**Caenorhabditis elegans COP9 signalosome complex subunit 2 (csn-2) [O01422]**

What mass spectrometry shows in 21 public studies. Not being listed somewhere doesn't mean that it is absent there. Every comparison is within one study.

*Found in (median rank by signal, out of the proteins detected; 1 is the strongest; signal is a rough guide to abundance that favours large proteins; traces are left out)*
- embryo	rank 450 of 1900 (1 study)
- whole animal	rank 1500 of 5000 (3 studies, 970 to 1900)
- whole organism	rank 1600 of 4800 (4 studies, 1400 to 2300)
- young adult	rank 1800 of 5200 (2 studies, 1600 to 1900)
- dauer larva	rank 1700 of 3100 (1 study)
- L4 larva	rank 2600 of 6000 (1 study)
- larva	rank 2000 of 3300 (1 study)
- gonad	rank 1900 of 2700 (1 study)
- gravid adult	rank 2100 of 3400 (1 study)
- whole body	rank 2600 of 5100 (7 studies, 900 to 3500)

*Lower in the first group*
- soluble fraction of lysate from non-synchronized hsp-17 deletion Caenorhabditis elegans heated at 37 °C; added Sip1 vs no added chaperone: 2.2x (n=4)